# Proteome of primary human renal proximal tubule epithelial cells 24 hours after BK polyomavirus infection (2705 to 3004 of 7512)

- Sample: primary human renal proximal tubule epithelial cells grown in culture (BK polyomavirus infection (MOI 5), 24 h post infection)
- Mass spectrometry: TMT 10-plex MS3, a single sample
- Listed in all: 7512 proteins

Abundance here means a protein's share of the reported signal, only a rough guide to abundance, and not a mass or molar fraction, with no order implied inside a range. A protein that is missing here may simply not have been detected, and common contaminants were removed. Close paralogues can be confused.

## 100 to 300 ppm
- CERT1 [Q9Y5P4]
- CPVL [Q9H3G5]
- EPN1 [Q9Y6I3]
- GEMIN4 [P57678]
- MT1H [P80294]
- MTCL2 [O94964]
- OGFR [Q9NZT2]
- PDZD11 [Q5EBL8]
- PGLS [O95336]
- POLA1 [A6NMQ1]
- PRCP [P42785]
- PSMD8 [P48556]
- YY1 [P25490]
- ZNF292 [O60281]

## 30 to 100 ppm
- ABI2 [Q9NYB9]
- ACOT8 [O14734]
- ADIRF [Q15847]
- AIDA [Q96BJ3]
- AJUBA [Q96IF1]
- AKAP1 [Q92667]
- ALDH1L2 [Q3SY69]
- ANP32B [Q92688]
- ANP32E [Q9BTT0]
- ARFGEF2 [Q9Y6D5]
- ARID1B [Q8NFD5]
- ARID2 [Q68CP9]
- ARMC1 [Q9NVT9]
- ARMC10 [Q8N2F6]
- ARPC5 [O15511]
- ARPC5L [Q9BPX5]
- ATE1 [O95260]
- ATP11C [Q8NB49]
- ATP13A3 [Q9H7F0]
- ATP5IF1 [Q9UII2]
- ATP5MF-PTCD1 [G3V325]
- AVL9 [Q8NBF6]
- B4GALT1 [P15291]
- BABAM1 [J3KQS6]
- BAZ2A [Q9UIF9]
- BDH2 [Q9BUT1]
- BHMT [Q93088]
- BLVRB [P30043]
- CASC3 [O15234]
- CASP10 [Q92851]
- CASP2 [P42575]
- CASP8 [Q14790]
- CCDC51 [Q96ER9]
- CCPG1 [Q9ULG6]
- CD109 [Q6YHK3]
- CDC16 [Q13042]
- CDC37L1 [Q7L3B6]
- CDC42 [P60953]
- CDK13 [Q14004]
- CDK2 [G3V5T9]
- CFDP1 [Q9UEE9]
- CIRBP [D6W5Y5]
- CLEC16A [Q2KHT3]
- CLPTM1 [O96005]
- COASY [Q13057]
- COG3 [Q96JB2]
- COMMD9 [Q9P000]
- COPS8 [Q99627]
- COX4I1 [P13073]
- COX6C [P09669]
- CPSF7 [Q8N684]
- CRABP2 [P29373]
- CROCC [Q5TZA2]
- CTDP1 [Q9Y5B0]
- CTNNAL1 [Q9UBT7]
- CTPS2 [Q9NRF8]
- DDRGK1 [Q96HY6]
- DDX10 [Q13206]
- DES [P17661]
- DHRS7 [Q9Y394]
- DNAJC2 [Q99543]
- DOCK4 [Q8N1I0]
- DRAP1 [C9JCC6]
- DVL2 [O14641]
- ECI1 [P42126]
- EEFSEC [P57772]
- EGFR [P00533]
- EHD3 [Q9NZN3]
- EIF3K [Q9UBQ5]
- EIF4ENIF1 [Q9NRA8]
- ELOA [Q14241]
- EMG1 [Q92979]
- ENDOD1 [O94919]
- ERMP1 [Q7Z2K6]
- ETFDH [Q16134]
- ETHE1 [M0QXB5]
- FASTKD2 [Q9NYY8]
- FASTKD5 [Q7L8L6]
- FBLIM1 [Q8WUP2]
- FBXO30 [Q8TB52]
- FDPS [P14324]
- FGD4 [F8VWL3]
- FILIP1L [Q4L180]
- FIP1L1 [Q6UN15]
- FLAD1 [Q8NFF5]
- GALK1 [P51570]
- GALNT14 [Q96FL9]
- GALNT4 [Q8N4A0]
- GCFC2 [P16383]
- GIPC1 [O14908]
- GNA13 [Q14344]
- GNL1 [P36915]
- GPATCH1 [Q9BRR8]
- GSK3A [P49840]
- HAGH [Q16775]
- HERC1 [Q15751]
- HMGN1 [P05114]
- HNRNPA0 [Q13151]
- HOMER3 [Q9NSC5]
- HSPA1L [P34931]
- IBTK [Q9P2D0]
- IFI35 [P80217]
- IFT81 [Q8WYA0]
- IGF1R [P08069]
- INTS6 [Q9UL03]
- ITPRID2 [P28290]
- KANK1 [Q14678]
- KAT8 [Q9H7Z6]
- KDM2A [Q9Y2K7]
- KIF20A [O95235]
- KLC4 [Q9NSK0]
- KNL1 [Q8NG31]
- KNOP1 [Q1ED39]
- LARS2 [Q15031]
- LENG8 [Q96PV6]
- LGALS3BP [Q08380]
- LRRN4 [Q8WUT4]
- LSM3 [P62310]
- LTBP2 [Q14767]
- LYAR [Q9NX58]
- LYPLAL1 [Q5VWZ2]
- MACO1 [Q8N5G2]
- MAP4K5 [Q9Y4K4]
- ME3 [Q16798]
- MED15 [Q96RN5]
- MED24 [F5GY88]
- METTL26 [Q96S19]
- MFAP1 [P55081]
- MFN2 [O95140]
- MIPEP [Q99797]
- MLYCD [O95822]
- MOCS3 [O95396]
- MORC3 [Q14149]
- MRPL15 [Q9P015]
- MRPL24 [Q96A35]
- MRPS27 [Q92552]
- MT-ATP8 [P03928]
- MTCH1 [Q9NZJ7]
- MTMR10 [Q9NXD2]
- MTPN [P58546]
- MVK [Q03426]
- MYO1D [O94832]
- MYO9A [B2RTY4]
- NCK1 [P16333]
- NCLN [Q969V3]
- NCOA4 [Q13772]
- NDST1 [P52848]
- NDUFB6 [O95139]
- NDUFS2 [O75306]
- NHSL3 [Q9P206]
- NIPSNAP2 [O75323]
- NMI [Q13287]
- NOL9 [Q5SY16]
- NOTCH1 [P46531]
- NPTN [Q9Y639]
- NUDCD3 [Q8IVD9]
- NUDT12 [Q9BQG2]
- NUMB [P49757]
- NUP88 [Q99567]
- OTUD7B [Q6GQQ9]
- PARD6B [Q9BYG5]
- PARP2 [Q9UGN5]
- PCID2 [Q5JVF3]
- PDCD10 [Q9BUL8]
- PDHX [O00330]
- PELP1 [Q8IZL8]
- PFKFB3 [Q16875]
- PGAM5 [Q96HS1]
- PGGT1B [P53609]
- PHF6 [Q8IWS0]
- PIK3R4 [Q99570]
- PITPNM2 [Q9BZ72]
- PNPO [Q9NVS9]
- POFUT1 [Q9H488]
- POGLUT1 [Q8NBL1]
- POLR1G [O15446]
- PPHLN1 [Q8NEY8]
- PPIL1 [Q9Y3C6]
- PPP4R3A [Q6IN85]
- PPP6R1 [Q9UPN7]
- PPP6R2 [O75170]
- PRKAB1 [Q9Y478]
- PRKAG1 [P54619]
- PRKCQ [Q04759]
- PSME3IP1 [Q9GZU8]
- PTAR1 [Q7Z6K3]
- PTGFRN [Q9P2B2]
- PURA [Q00577]
- PWP2 [Q15269]
- QNG1 [Q5T6V5]
- QSER1 [Q2KHR3]
- RAB10 [P61026]
- RAB5A [P20339]
- RAD23A [P54725]
- RBM6 [P78332]
- RBPMS [Q93062]
- RCOR3 [Q9P2K3]
- RDH11 [Q8TC12]
- RECQL5 [O94762]
- REXO4 [Q9GZR2]
- RINT1 [Q6NUQ1]
- RNF214 [Q8ND24]
- RNF25 [Q96BH1]
- RPF2 [Q9H7B2]
- RPIA [P49247]
- RRAGB [Q5VZM2]
- RRAS [P10301]
- RRP7A [Q9Y3A4]
- RTN3 [O95197]
- RXRB [P28702]
- SAP30BP [J3QQJ0]
- SCFD2 [Q8WU76]
- SDCBP [G5EA09]
- SEC13 [P55735]
- SEMA4B [Q9NPR2]
- SERPINB8 [P50452]
- SETDB1 [Q15047]
- SFSWAP [Q12872]
- SLC29A1 [Q99808]
- SMARCD1 [Q96GM5]
- SMARCD2 [Q92925]
- SMC6 [Q96SB8]
- SMG6 [Q86US8]
- SNX14 [Q9Y5W7]
- SNX7 [Q9UNH6]
- SPARC [P09486]
- SPG11 [Q96JI7]
- SPIN1 [Q9Y657]
- SRPRB [Q9Y5M8]
- SRSF6 [Q13247]
- STAT5A [P42229]
- STK26 [B4E0Y9]
- STRIP1 [Q5VSL9]
- STX3 [Q13277]
- SUMO3 [A8MU27]
- TAB1 [Q15750]
- TACC3 [Q9Y6A5]
- TATDN1 [E5RG17]
- TAX1BP1 [B8ZZD4]
- TBC1D10A [Q9BXI6]
- TBC1D8B [Q0IIM8]
- TBCB [Q99426]
- TCEAL3 [Q969E4]
- TCF20 [Q9UGU0]
- TDRD7 [Q8NHU6]
- TEX2 [Q8IWB9]
- TGFB1I1 [O43294]
- TLE3 [H0YL70]
- TLR3 [O15455]
- TM9SF2 [Q99805]
- TMED4 [Q7Z7H5]
- TMTC3 [Q6ZXV5]
- TRAF6 [Q9Y4K3]
- TRIM16 [O95361]
- TRIM47 [Q96LD4]
- TRMT10A [Q8TBZ6]
- TRMT1L [Q7Z2T5]
- TSG101 [Q99816]
- TSNAX [Q99598]
- TSPAN31 [Q12999]
- TTC4 [O95801]
- TTF2 [Q9UNY4]
- UBE4B [O95155]
- UBL5 [Q9BZL1]
- UBR2 [Q8IWV8]
- UGGT2 [Q9NYU1]
- UGT1A5 [P35504]
- UHRF2 [Q96PU4]
- USP39 [Q53GS9]
- VPS18 [Q9P253]
- VPS26B [Q4G0F5]
- VPS50 [Q96JG6]
- VPS51 [Q9UID3]
- VPS8 [Q8N3P4]
- WDFY3 [Q8IZQ1]
- WDR12 [Q9GZL7]
- WDR18 [Q9BV38]
- WDR74 [Q6RFH5]
- WIPF2 [Q8TF74]
- WIPI2 [Q9Y4P8]
- XIAP [P98170]
- ZC3H13 [Q5T200]
- ZHX2 [Q9Y6X8]
- ZMYM2 [Q9UBW7]
- ZNF207 [O43670]
- ZNF687 [Q8N1G0]